Samm50 – Sorting and assembly machinery component 50 homolog, Rattus norvegicus

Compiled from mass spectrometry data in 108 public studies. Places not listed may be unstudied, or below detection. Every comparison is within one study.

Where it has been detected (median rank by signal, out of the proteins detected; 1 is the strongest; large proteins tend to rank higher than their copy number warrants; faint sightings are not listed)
- left ventricle; rank 250 of 5400 (1 study)
- spermatocytes; rank 240 of 4300 (1 study)
- Sertoli cells; rank 290 of 4400 (1 study)
- heart left ventricle; rank 260 of 3300 (4 studies, 150 to 390)
- spermatids; rank 310 of 4200 (1 study)
- biotube graft; rank 200 of 1600 (1 study)
- atrial cardiomyocytes; rank 360 of 4400 (1 study)
- right ventricle; rank 320 of 3200 (2 studies, 240 to 400)
- submandibular gland; rank 400 of 4700 (1 study)
- kidney tubules; rank 490 of 5900 (1 study)
- right atrium; rank 490 of 5700 (1 study)
- heart ventricle; rank 300 of 2100 (1 study)
- left atrium; rank 510 of 5600 (1 study)
- heart; rank 310 of 2100 (14 studies, middle half 240 to 400)
- lateral septum; rank 440 of 3800 (1 study)
- cardiomyocytes; rank 500 of 4000 (3 studies, 330 to 580)
- medial amygdala; rank 540 of 4500 (1 study)
- glomerulus; rank 670 of 6200 (1 study)
- muscle; rank 340 of 1400 (1 study)
- skeletal muscle; rank 480 of 2600 (2 studies, 420 to 530)
- kidney; rank 600 of 4000 (6 studies, 510 to 750)
- cerebellum molecular layer; rank 690 of 5100 (1 study)
- cerebellar white matter; rank 680 of 4900 (1 study)
- NR8383 cells; rank 640 of 3700 (2 studies, 360 to 920)
- neocortex; rank 620 of 3300 (1 study)
- cardiomyocyte-neuron co-culture; rank 550 of 2500 (1 study)
- frontal cortex; rank 850 of 5800 (2 studies, 460 to 1200)
- plantaris muscle; rank 400 of 1100 (1 study)
- spinal cord; rank 900 of 5500 (4 studies, 740 to 1000)
- INS-1 832/13 cells; rank 690 of 3200 (1 study)
- primitive heart tube; rank 1000 of 7100 (1 study)
- spinal dorsal horn; rank 540 of 1700 (1 study)
- neurointermediate lobe of pituitary; rank 1100 of 7400 (2 studies, 960 to 1300)
- trigeminal ganglion; rank 930 of 4800 (1 study)
- brain; rank 780 of 3200 (9 studies, middle half 660 to 930)
- testis; rank 750 of 3000 (4 studies, 620 to 820)
- cortical neurons; rank 950 of 4700 (1 study)
- hippocampus; rank 920 of 4200 (10 studies, middle half 710 to 970)
- NR8383 macrophages; rank 540 of 1300 (1 study)
- heart primordium; rank 1300 of 7200 (1 study)
- INS-1E cells; rank 1300 of 6300 (2 studies, 900 to 1700)
- nucleus accumbens; rank 1400 of 5900 (2 studies, 740 to 2000)
- liver; rank 1100 of 3300 (13 studies, middle half 860 to 1300)
- prostate; rank 1200 of 3900 (1 study)
- bone marrow mesenchymal stromal cells; rank 1600 of 7300 (1 study)
- lung; rank 1400 of 5100 (3 studies, 1400 to 1500)
- RCS cells; rank 1100 of 3400 (1 study)
- astrocytes; rank 1200 of 3700 (1 study)
- oligodendrocyte precursor cells; rank 1300 of 3400 (1 study)
- medial prefrontal cortex; rank 1500 of 4500 (1 study)
- blood; rank 840 of 1400 (1 study)
- INS-1 cells; rank 1700 of 5000 (1 study)
- cultured neuronal cells; rank 2100 of 6300 (1 study)
- colon; rank 1100 of 1800 (1 study)
- PC12 cells; rank 1600 of 3600 (1 study)
- ovary; rank 1400 of 2400 (1 study)
- spleen; rank 1500 of 2600 (1 study)
- cochlea; rank 1300 of 2000 (1 study)
- urine; rank 1300 of 1900 (1 study)
- R28 cells; rank 1900 of 4200 (1 study)
- primary hepatocytes; rank 1500 of 2200 (1 study)
- cerebral cortex; rank 2000 of 3900 (1 study)
- thymus; rank 2100 of 3800 (1 study)

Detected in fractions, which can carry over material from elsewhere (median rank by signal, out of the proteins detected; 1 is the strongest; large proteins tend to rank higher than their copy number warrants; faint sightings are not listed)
- spermatids, manchette; rank 70 of 1700 (1 study)
- INS-1E cells, nucleus; rank 180 of 9300 (1 study)
- frontal cortex, synaptosomes; rank 280 of 6700 (1 study)
- L6 myoblasts, membranes; rank 360 of 6200 (1 study)
- heart, mitochondria; rank 160 of 790 (1 study)
- right ventricle, mitochondria; rank 300 of 2500 (1 study)
- hippocampus, synaptosomes; rank 300 of 2100 (1 study)
- prefrontal cortex, synaptosomes; rank 280 of 1800 (1 study)
- INS-1E cells, membranes; rank 750 of 9300 (1 study)
- striatum, membranes; rank 460 of 2400 (1 study)
- cultured neurons, membranes; rank 460 of 2300 (1 study)
- hippocampus, synaptoneurosomes; rank 770 of 3800 (1 study)

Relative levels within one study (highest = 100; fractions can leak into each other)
- left ventricle 100, right ventricle 48, left atrium 26, right atrium 25
- heart 100, skeletal muscle 69, kidney 45, brain 44, down to spleen 7
- kidney 100, skeletal muscle 76, testis 60, lung 22
- angiotumoroids 100, microvascular fragment spheroids 87, tumor cell spheroids 46
- fractions of INS-1E cells: nucleus 100, membranes 13, whole 11, cytoplasm 1

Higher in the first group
- angiotumoroid (tumor cells plus microvascular fragments) vs tumor cell spheroid, in angiotumoroids of primary rat breast tumor cells co-cultured with adipose-derived microvascular fragments in low-attachment culture vs spheroids of primary rat breast tumor cells grown in low-attachment culture: 2.1x (n=4)

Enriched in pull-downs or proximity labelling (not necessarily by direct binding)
- UV crosslinking vs no UV, after pacSph labelling, in streptavidin pull-downs of pacSph-labelled sphingolipid-protein complexes from Sgpl1-knockout rat Ins1E cells: 3.2x (n=4, technical repeats)
- PDE2A2-mCherry pull-down vs mCherry alone, in RFP-Trap pull-downs from neonatal rat ventricular myocytes: 7.8x (n=3)
- PDE3A1-mCherry pull-down vs mCherry alone, in RFP-Trap pull-downs from neonatal rat ventricular myocytes: 3.8x (n=3)
- PDE3A2-mCherry pull-down vs mCherry alone, in RFP-Trap pull-downs from neonatal rat ventricular myocytes: 2.2x (n=3)

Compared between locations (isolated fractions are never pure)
- brain vs liver, in Rattus norvegicus: 1.9x higher (n=3)
- cytoplasm vs total lysate, in Rattus norvegicus INS-1E cells: 48x lower (n=3)
- nucleus vs total lysate, in Rattus norvegicus INS-1E cells: 9x higher (n=3)
- kidney vs lung, in Rattus norvegicus: 5.1x higher (n=8, technical repeats)
- kidney vs liver, in Rattus norvegicus: 1.7x higher (n=3)
- tubules vs glomeruli, after ex vivo perifusion, in Rattus norvegicus: 1.8x higher (n=3)
- left atrium vs left ventricle, in heart tissue of rats: 3.8x lower (n=3)
- liver vs brain, in Rattus norvegicus: 2.3x lower (n=8, technical repeats)
- lung vs kidney, in Rattus norvegicus: 4.9x lower (n=4)
- skeletal muscle vs liver, both fresh frozen, in Rattus norvegicus: 4.8x higher (n=4)
- testis vs liver, both fresh frozen, in Rattus norvegicus: 2.1x higher (n=4)
- testis vs kidney, in Rattus norvegicus: 1.6x lower (n=4)